Kynurenine 3-monooxygenase (kmo-1), Caenorhabditis elegans [Q21795]

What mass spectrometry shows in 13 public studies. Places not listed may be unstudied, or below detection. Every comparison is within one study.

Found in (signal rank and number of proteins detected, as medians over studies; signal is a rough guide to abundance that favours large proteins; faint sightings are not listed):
- L4 larva [no. 2100 of 6000 (1 study)]
- whole organism [no. 2100 of 5100 (3 studies, 1900 to 2400)]
- whole body [no. 2600 of 5200 (6 studies, 1900 to 2700)]
- whole animal [no. 2800 of 5500 (2 studies, 2200 to 3300)]
- young adult [no. 2700 of 5200 (2 studies, 2500 to 3000)]

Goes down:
- 200 µg/mL silica nanoparticles vs water mock control [whole 4-day-old adult Caenorhabditis elegans EG1285 unc-47p::GFP GABAergic reporter worms]: quantified only in water control (n=6)